**MMR1 Mitochondrial MYO2 receptor-related protein 1 in Saccharomyces cerevisiae**

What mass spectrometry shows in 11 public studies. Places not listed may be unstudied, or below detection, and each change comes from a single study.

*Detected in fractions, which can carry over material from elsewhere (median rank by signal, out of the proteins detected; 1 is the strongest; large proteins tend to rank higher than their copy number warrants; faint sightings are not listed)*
  cultured cells, mitochondria	#620 of 2800 (1 study)

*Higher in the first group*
  rpn4 deletion vs wild type, both untreated [wild-type Saccharomyces cerevisiae cells grown in SCD medium]: 2× (n=4)
  PSD1 overexpression import stress vs no stress [whole-cell lysates of W303 yeast expressing V5-Pdr3]: 1.9× (n=3)
  oleate vs glucose as carbon source [whole cells of Saccharomyces cerevisiae strain BY4741]: quantified only in oleate (n=4)

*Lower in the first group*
  46 °C for 10 min vs 25 °C [soluble fraction of Saccharomyces cerevisiae cultures]: 5× (n=3)
  ups1Δ vs wild type [Saccharomyces cerevisiae cells grown in synthetic complete glucose medium]: 15× (n=4)

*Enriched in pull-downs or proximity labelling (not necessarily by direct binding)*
  intermembrane space APEX vs no APEX, wild type [streptavidin pull-downs of biotinylated proteins from isolated mitochondria of Saccharomyces cerevisiae]: quantified only in WT IMS-APEX (n=4)

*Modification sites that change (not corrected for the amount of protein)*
  S157 phosphorylation (Q06324): nitrogen starvation vs exponential growth, wild type [Saccharomyces cerevisiae wild-type cells grown in synthetic dextrose complete medium]: 3.6× lower (n=6)
  S16 phosphorylation (Q06324): nitrogen starvation vs exponential growth, wild type [Saccharomyces cerevisiae wild-type cells grown in synthetic dextrose complete medium]: 6.6× lower (n=6)
  S221 phosphorylation (Q06324): nitrogen starvation vs exponential growth, wild type [Saccharomyces cerevisiae wild-type cells grown in synthetic dextrose complete medium]: 1.6× lower (n=6)
  S224 phosphorylation (Q06324): nitrogen starvation vs exponential growth, wild type [Saccharomyces cerevisiae wild-type cells grown in synthetic dextrose complete medium]: 2.8× lower (n=6)
  S3 phosphorylation (Q06324): nitrogen starvation vs exponential growth, wild type [Saccharomyces cerevisiae wild-type cells grown in synthetic dextrose complete medium]: 6.5× lower (n=6)
  S30 phosphorylation (Q06324): nitrogen starvation vs exponential growth, wild type [Saccharomyces cerevisiae wild-type cells grown in synthetic dextrose complete medium]: 3.6× lower (n=6)
  S37 phosphorylation (Q06324): rim15 deletion vs wild type, both treated with rapamycin for 1 h [Saccharomyces cerevisiae cells grown in synthetic dextrose complete medium]: 2.1× lower (n=3)
  S37 phosphorylation (Q06324): PKA inhibitor vs untreated, in exponential growth [Saccharomyces cerevisiae cells grown in SD medium]: 4.8× lower (n=3)
  S37 phosphorylation (Q06324): 8 days of starvation vs exponential growth, both untreated [Saccharomyces cerevisiae cells grown in SD medium]: 27× lower (n=3)
  S37 phosphorylation (Q06324): nitrogen starvation vs exponential growth, wild type [Saccharomyces cerevisiae wild-type cells grown in synthetic dextrose complete medium]: 6.7× lower (n=6)
  S414 phosphorylation (Q06324): rapamycin for 1 h vs untreated, in npr1 deletion cells [Saccharomyces cerevisiae cells grown in synthetic dextrose complete medium]: 1.9× lower (n=3)
  S414 phosphorylation (Q06324): nitrogen starvation vs exponential growth, wild type [Saccharomyces cerevisiae wild-type cells grown in synthetic dextrose complete medium]: 6.4× lower (n=6)
  S57 phosphorylation (Q06324): rapamycin for 1 h vs untreated, in npr1 deletion cells [Saccharomyces cerevisiae cells grown in synthetic dextrose complete medium]: 1.9× lower (n=3)
  S76 phosphorylation (Q06324): nitrogen starvation vs exponential growth, wild type [Saccharomyces cerevisiae wild-type cells grown in synthetic dextrose complete medium]: 4.6× lower (n=6)
  S83 phosphorylation (Q06324): nitrogen starvation vs exponential growth, wild type [Saccharomyces cerevisiae wild-type cells grown in synthetic dextrose complete medium]: 4.6× lower (n=6)
  T12 phosphorylation (Q06324): nocodazole mitotic arrest (90 min) vs early S-phase (30 min) after release from G1 [W303 Saccharomyces cerevisiae cells synchronized in G1 with alpha factor and released]: 1.5× higher (n=3)
  T12 phosphorylation (Q06324): nitrogen starvation vs exponential growth, wild type [Saccharomyces cerevisiae wild-type cells grown in synthetic dextrose complete medium]: 4.1× lower (n=6)
  T39 phosphorylation (Q06324): nitrogen starvation vs exponential growth, wild type [Saccharomyces cerevisiae wild-type cells grown in synthetic dextrose complete medium]: 1.6× lower (n=6)
  T93 phosphorylation (Q06324): nitrogen starvation vs exponential growth, wild type [Saccharomyces cerevisiae wild-type cells grown in synthetic dextrose complete medium]: 3.9× lower (n=6)